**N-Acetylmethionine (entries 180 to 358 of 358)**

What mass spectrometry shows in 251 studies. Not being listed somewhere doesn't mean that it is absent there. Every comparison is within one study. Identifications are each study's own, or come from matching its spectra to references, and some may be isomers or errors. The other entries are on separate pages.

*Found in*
cerebrospinal fluid (Mus musculus)  1 study
colon mucosa (Mus musculus)  1 study
extraocular muscle (Mus musculus)  1 study
quadriceps muscle (Mus musculus)  1 study
cortex (Mus musculus)  1 study
stomach contents (Mus musculus)  1 study
proximal small intestine contents (Mus musculus)  1 study
mid small intestine contents (Mus musculus)  1 study
distal small intestine contents (Mus musculus)  1 study
white adipose tissue (Mus musculus)  1 study
amygdala (Mus musculus)  1 study
bronchoalveolar lavage fluid (Mus musculus)  1 study
Pfa1 cells (Mus musculus)  1 study
cerebral cortex (Mus musculus)  1 study
extensor digitorum longus muscle (Mus musculus)  1 study
soleus muscle (Mus musculus)  1 study
lung tumor-derived cell lines (Mus musculus)  1 study
gastrocnemius muscle (Mus musculus)  1 study
3T3-L1 cells (Mus musculus)  1 study
HY15549 cells (Mus musculus)  1 study
astrocytes (Mus musculus)  1 study
small cell lung cancer cells (Mus musculus)  1 study
colon (Mus musculus)  1 study
edible part (Ocimum basilicum)  1 study
edible part (Olea europaea)  1 study
rumen fluid (Ovis aries)  1 study
fruit (Phoenix dactylifera)  1 study
plant tissue (Pinellia ternata)  1 study
edible part (Prunus persica)  1 study
edible part (Pyrus communis)  1 study
amniotic fluid (Rattus norvegicus)  1 study
cortex (Rattus norvegicus)  1 study
hypothalamus (Rattus norvegicus)  1 study
gastrocnemius muscle (Rattus norvegicus)  1 study
heart (Rattus norvegicus)  1 study
kidney (Rattus norvegicus)  1 study
adrenal gland (Rattus norvegicus)  1 study
colon (Rattus norvegicus)  1 study
spleen (Rattus norvegicus)  1 study
ovary (Rattus norvegicus)  1 study
small intestine (Rattus norvegicus)  1 study
urine (Rattus norvegicus)  1 study
cerebrospinal fluid (Rattus norvegicus)  1 study
right atrium (Rattus norvegicus)  1 study
adult female worms (Schistosoma mansoni)  1 study
edible part (Solanum lycopersicum)  1 study
edible part (Solanum tuberosum)  1 study
edible part (Spinacia oleracea)  1 study
blood plasma (Tamiasciurus hudsonicus)  1 study
cultured cells (Trypanosoma brucei brucei)  1 study
whole tadpole (Xenopus tropicalis)  1 study
edible part (Zea mays)  1 study
small intestine contents (microbial community with Mus musculus)  1 study
cecal contents (microbial community with Mus musculus)  1 study
feces (microbial community with Homo sapiens)  1 study

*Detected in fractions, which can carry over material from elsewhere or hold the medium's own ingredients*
cultured cells, culture medium (Acutalibacter muris)  1 study
cultured cells, culture medium (Akkermansia muciniphila)  1 study
cultured cells, culture medium (Bacteroides caecimuris)  1 study
cultured cells, culture medium (Bifidobacterium animalis)  1 study
cultured cells, culture medium (Blautia coccoides)  1 study
cultured cells, culture medium (Clostridium innocuum)  1 study
cultured cells, culture medium (Eggerthella lenta)  1 study
cultured cells, culture medium (Enterocloster clostridioformis)  1 study
cultured cells, culture medium (Enterococcus faecalis)  1 study
cultured cells, culture medium (Escherichia coli)  1 study
cultured cells, culture medium (Flavonifractor plautii)  1 study
oral keratinocytes, culture medium (Homo sapiens)  1 study
BeWo cells, culture medium (Homo sapiens)  1 study
CAR-T cells, culture medium (Homo sapiens)  1 study
cultured cells, culture medium (Limosilactobacillus reuteri)  1 study
cultured cells, culture medium (Muribaculum intestinale)  1 study
heart interstitial fluid, interstitial fluid (Mus musculus)  1 study
kidney interstitial fluid, interstitial fluid (Mus musculus)  1 study
liver interstitial fluid, interstitial fluid (Mus musculus)  1 study
lung interstitial fluid, interstitial fluid (Mus musculus)  1 study
mesenchymal stem cells, cytosol (Mus musculus)  1 study
mesenchymal stem cells, mitochondria (Mus musculus)  1 study
culture medium (Mus musculus)  1 study
cultured cells, culture medium (Turicimonas muris)  1 study
cultured cells, culture medium (Veillonella parvula)  1 study

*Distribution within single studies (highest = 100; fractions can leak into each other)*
Mus musculus: kidney 100, lung 73, liver 63, heart 28
Mus musculus: liver interstitial fluid interstitial fluid 100, lung interstitial fluid interstitial fluid 28, kidney interstitial fluid interstitial fluid 19, heart interstitial fluid interstitial fluid 14
Homo sapiens: HK-2 cells 100, 786-O cells 31, 786-M1A cells 31, 786-M2A cells 31

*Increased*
day 7 of differentiation vs day 0, control siRNA — mouse 3T3-L1 cells — 2.1-fold (n=3)
A-485 vs DMSO, both with doxycycline — human A549 lung cancer cells with doxycycline-inducible NRF2 shRNA and luciferase control — 1.5-fold (n=4)
septic shock vs ambulatory controls — plasma from adult humans — 1.9-fold (n=19)
bacteremia without sepsis vs ambulatory controls — plasma from adult humans — 1.5-fold (n=18)
immediately after race walk vs before race walk — serum of male student race-walking athletes — 1.5-fold (n=19)
antimicrobials vs untreated control — serum of adult zebrafish — 2.3-fold (n=8)
ad libitum vs isocaloric feeding, both non-cachectic C26 — serum of adult male CD2F1 mice bearing C26 colon carcinoma tumors — 2-fold (n=10)
bleomycin (1 week) vs saline — bronchoalveolar lavage fluid of adult male C57BL/6 mice — 2.5-fold (n=6)
bleomycin (2 weeks) vs saline — bronchoalveolar lavage fluid of adult male C57BL/6 mice — 2.5-fold (n=6)
bleomycin (4 weeks) vs saline — bronchoalveolar lavage fluid of adult male C57BL/6 mice — 1.8-fold (n=6)
1 uM Fasnall vs untreated — human BT-474 breast cancer cells (intracellular metabolites) — 2.1-fold (n=3)
streptomycin treatment vs untreated — cecal contents of adult C57BL/6 mice — 5-fold (n=4)
five-member bacterial community vs germ-free — cecal contents of adult male Swiss Webster mice — 1.6-fold (n=9)
six-member bacterial community vs germ-free — cecal contents of adult male Swiss Webster mice — 1.9-fold (n=9)
Clostridium sporogenes mono-colonization vs germ-free — cecal contents of adult male Swiss Webster mice — 1.5-fold (n=4)
simplified microbiota colonization vs germ-free — cecum content of 12-week-old mice — 2.3-fold (n=8)
amoxicillin vs vehicle — luminal contents of the cecum of C57BL/6 mice — 2.7-fold (n=6)
fiber-rich diet vs fiber-free diet — cecal contents of specific-pathogen-free female BALB/c mice — 2-fold (n=4)
amoxicillin vs vehicle — luminal contents of the colon of C57BL/6 mice — 3.2-fold (n=5)
Noxa knockdown vs control lentivirus — human cultured cells stably transduced with lentivirus — 1.6-fold (n=3)
Clostridium innocuum culture vs uninoculated medium — culture supernatant of Clostridium innocuum grown anaerobically in modified BHI broth vs uninoculated modified BHI broth processed like culture supernatants — 1.8-fold (n=4)
Bacteroides caecimuris culture vs uninoculated medium — culture supernatant of Bacteroides caecimuris grown anaerobically in modified BHI broth vs uninoculated modified BHI broth processed like culture supernatants — 1.8-fold (n=4)
Limosilactobacillus reuteri culture vs uninoculated medium — culture supernatant of Lactobacillus reuteri grown anaerobically in modified BHI broth vs uninoculated modified BHI broth processed like culture supernatants — 1.5-fold (n=4)
Acutalibacter muris culture vs uninoculated medium — culture supernatant of Acutalibacter muris grown anaerobically in modified BHI broth vs uninoculated modified BHI broth processed like culture supernatants — 1.9-fold (n=4); this study has 4 more such comparisons
48 h vs 6 h of growth in BHI-R medium — anaerobic liquid cultures of Eggerthella lenta (cells and medium) — 1.9-fold (n=3)
48 h vs 6 h of growth in CHG-R medium — anaerobic liquid cultures of Eggerthella lenta (cells and medium) — 1.8-fold (n=3)
48 h vs 6 h of growth in Gifu-R medium — anaerobic liquid cultures of Eggerthella lenta (cells and medium) — 1.9-fold (n=3)
48 h vs 6 h of growth in Mega-R medium — anaerobic liquid cultures of Eggerthella lenta (cells and medium) — 1.6-fold (n=3); this study has 3 more such comparisons
5 nM rotenone vs vehicle (DMSO) — whole zebrafish embryos at 48 h post-fertilization — 1.5-fold (n=3)
six-member bacterial community vs germ-free — feces of adult male Swiss Webster mice — 2.1-fold (n=3)
Clostridium sporogenes mono-colonization vs germ-free — feces of adult male Swiss Webster mice — 1.6-fold (n=4)
age 2 months vs birth — feces of infants and young children — 2.3-fold (n=40)
age 6 months vs birth — feces of infants and young children — 2.1-fold (n=40)
age 24 months vs birth — feces of infants and young children — 3-fold (n=40)
inosine vs vehicle, in 100 nM folic acid — human K562 cells — 2.3-fold (n=3)
ndufs2-/- vs wild type — whole 7-day-old zebrafish larvae — 4.2-fold (n=3)
involution day 4 vs lactation day 10 — liver of female rats — 1.6-fold (n=4)
chronic 1% CCl4 vs olive oil control — liver of mice — 1.8-fold (n=6)
chronic 5% CCl4 vs olive oil control — liver of mice — 1.6-fold (n=6)
chronic 10% CCl4 vs olive oil control — liver of mice — 1.7-fold (n=6)
p38 gamma knockdown vs scrambled control — human MDA-MB-231 breast cancer cells — 1.6-fold (n=10)
inosine vs vehicle, both in 2,000 nM folic acid — mouse erythroleukemia (MEL) cells — 1.6-fold (n=3)
inosine vs vehicle, both in 100 nM folic acid — mouse erythroleukemia (MEL) cells — 1.8-fold (n=3)
maturity period vs expansion period — mother bulbs of field-grown Corydalis yanhusuo — 1.9-fold (n=3)
BCS with CuCl2 rescue vs BCS alone — human SEM leukemia cells — 2.3-fold (n=3)
five-member bacterial community vs germ-free — urine of adult male Swiss Webster mice — 2.9-fold (n=3)
cholelithiasis with Liver-Gallbladder Damp-Heat syndrome vs healthy — urine of adults with cholelithiasis vs urine of adults — 1.7-fold (n=28)

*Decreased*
Idh3b siRNA vs control siRNA, day 7 of differentiation — mouse 3T3-L1 cells — 3.1-fold (n=3)
786-M1A ccRCC cells vs HK2 renal epithelial cells — human 786-M1A clear cell renal carcinoma metastatic cells cultured in Plasmax with 2.5% FBS vs human HK2 renal proximal tubule epithelial cells cultured in Plasmax with 2.5% FBS — 2.3-fold (n=12)
786-M2A ccRCC cells vs HK2 renal epithelial cells — human 786-M2A clear cell renal carcinoma metastatic cells cultured in Plasmax with 2.5% FBS vs human HK2 renal proximal tubule epithelial cells cultured in Plasmax with 2.5% FBS — 2.5-fold (n=12)
786-O ccRCC cells vs HK2 renal epithelial cells — human 786-O clear cell renal carcinoma cells cultured in Plasmax with 2.5% FBS vs human HK2 renal proximal tubule epithelial cells cultured in Plasmax with 2.5% FBS — 2.4-fold (n=12)
male vs female, sedentary controls — blood plasma of adult male F344 rats vs blood plasma of adult female F344 rats — 1.5-fold (n=5)
ozone vs air exposure, both on normal drinking water — serum of adult male C57BL/6J mice — 1.6-fold (n=8)
Plasmodium falciparum malaria vs before infection — serum of children — 1.5-fold (n=99)
fasted vs fed in TgL mice after tamoxifen — serum of adult mice — 2-fold (n=4)
JX06 vs no JX06, both LPS-primed and ATP-stimulated — bone marrow-derived macrophages from mice, cultured with L929-conditioned medium — 2.2-fold (n=4)
40 uM Fasnall vs untreated — human BT-474 breast cancer cells (intracellular metabolites) — 2.6-fold (n=3)
40 uM Fasnall plus 5 mM dimethylmalonate vs 40 uM Fasnall alone — human BT-474 breast cancer cells (intracellular metabolites) — 1.7-fold (n=3)
G6pd knockout vs G6pd control — activated splenic naive CD8+ T cells from male C57BL/6J mice, cultured with anti-CD3, anti-CD28 and IL-2 for 24 h — 94-fold (n=3)
24 h after C. difficile challenge vs before challenge — cecal content of cefoperazone-treated adult C57BL/6 mice — 4.3-fold (n=7)
30 h after C. difficile challenge vs before challenge — cecal content of cefoperazone-treated adult C57BL/6 mice — 12-fold (n=7)
conventional microbiota vs germ-free — cecal contents of adult male Swiss Webster mice — 2.6-fold (n=3)
fiber-rich vs fiber-free diet, both colonized with 14SM — cecal contents of BALB/c mice colonized with a 14-member synthetic human gut microbiota — 3-fold (n=4)
RBP42 knockdown (2 days) vs wild type — bloodstream-form Trypanosoma brucei brucei RBP42Ty1 conditional knockdown cells — 3.4-fold (n=4)
amoxicillin vs vehicle — luminal contents of the distal small intestine of C57BL/6 mice — 1.8-fold (n=6)
conventional microbiota vs germ-free — feces of adult male Swiss Webster mice — 2.7-fold (n=3)
BAY 2402234 vs DMSO, in empty-vector cells — human HOG oligodendroglioma cells expressing empty vector — 2-fold (n=8)
BAY 2402234 vs DMSO, in IDH1 R132H cells — human HOG oligodendroglioma cells expressing IDH1 R132H — 1.8-fold (n=8)
DON vs untreated — HY19636 mouse pancreatic ductal adenocarcinoma cells — 2.2-fold (n=3)
DRP-104 vs untreated — HY19636 mouse pancreatic ductal adenocarcinoma cells — 3.1-fold (n=3)
Dars2 knockout vs control, both Dars2 fl/fl mice given tamoxifen — intestinal epithelial cells from the proximal small intestine of adult Dars2 fl/fl mice — 1.9-fold (n=8)
100 nM vs 2,000 nM folic acid, vehicle — human K562 cells — 1.7-fold (n=3)
intermittent fasting vs ad libitum feeding, in wild-type mice — liver of adult mice — 3.6-fold (n=4)
high-fat diet with 1.5% BHA vs high-fat diet alone — liver of adult male and female C57BL/6J mice — 3.6-fold (n=14)
100 nM folic acid for 2 days vs 2,000 nM folic acid — mouse erythroleukemia (MEL) cells in culture — 1.9-fold (n=4)
100 nM folic acid for 4 days vs 2,000 nM folic acid — mouse erythroleukemia (MEL) cells in culture — 2.6-fold (n=4)
100 nM folic acid for 6 days vs 2,000 nM folic acid — mouse erythroleukemia (MEL) cells in culture — 2.7-fold (n=3)
100 nM folic acid for 8 days vs 2,000 nM folic acid — mouse erythroleukemia (MEL) cells in culture — 2.9-fold (n=3)
hypoxia vs normoxia — mitochondrial fraction of mouse bone marrow mesenchymal stem cells, cultured — 2.2-fold (n=4)
BCS vs vehicle — human NALM6 leukemia cells — 4.5-fold (n=3)
BCS vs vehicle — human SEM leukemia cells — 1.8-fold (n=3)
streptomycin treatment vs untreated — lower small intestine contents of adult C57BL/6 mice — 2.8-fold (n=4)
ASCL1-high neuroendocrine floaters vs ASCL1-low non-neuroendocrine stickers — small cell lung cancer cells derived from Rb1/Trp53 floxed (RP) mouse tumours — 15-fold (n=10)
maturity period vs expansion period — son bulbs of field-grown Corydalis yanhusuo — 2.2-fold (n=3)
AP20187 24 h vs vehicle, wild-type ATF4 — human U2OS osteosarcoma cells with AP20187-dimerizable PERK — 1.5-fold (n=3)
AP20187 8 h vs vehicle, ATF4 knockout — human U2OS osteosarcoma cells with AP20187-dimerizable PERK — 1.7-fold (n=3)
AP20187 24 h vs vehicle, ATF4 knockout — human U2OS osteosarcoma cells with AP20187-dimerizable PERK — 2.2-fold (n=3)
conventional microbiota vs germ-free — urine of adult male Swiss Webster mice — 3.4-fold (n=3)

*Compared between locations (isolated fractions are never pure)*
cerebellum vs cerebral cortex, both 16 weeks old — Mus musculus — 1.5-fold lower (n=16)
kidney vs heart — Mus musculus — 2.6-fold higher (n=8)
liver vs heart — Mus musculus — 2-fold higher (n=8)
liver vs heart interstitial fluid — Mus musculus interstitial fluid — 4.5-fold higher (n=8)
lung vs heart — Mus musculus — 2.4-fold higher (n=7)
lung vs heart interstitial fluid — Mus musculus interstitial fluid — 2.7-fold higher (n=8)
son bulb vs mother bulb, expansion period — Corydalis yanhusuo — 1.6-fold higher (n=3)
son bulb vs mother bulb, maturity period — Corydalis yanhusuo — 2.7-fold lower (n=3)